CTHT_0029880 Uncharacterized protein in Chaetomium thermophilum

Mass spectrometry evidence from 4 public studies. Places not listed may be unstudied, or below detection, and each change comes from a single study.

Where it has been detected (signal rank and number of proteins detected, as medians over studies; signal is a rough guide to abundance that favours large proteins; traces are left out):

• mycelium; no. 69 of 3700 (1 study)
• cultured cells; no. 260 of 5000 (1 study)

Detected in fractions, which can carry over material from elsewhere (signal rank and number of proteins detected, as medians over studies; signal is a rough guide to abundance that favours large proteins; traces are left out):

• cultured cells, high-molecular-weight SEC fractions; no. 34 of 3000 (1 study)

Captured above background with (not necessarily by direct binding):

• SND3-TwinStrep/CCDC47-FLAG pull-down vs wild-type control pull-down — anti-FLAG pull-downs from Chaetomium thermophilum membranes — 3-fold (n=4)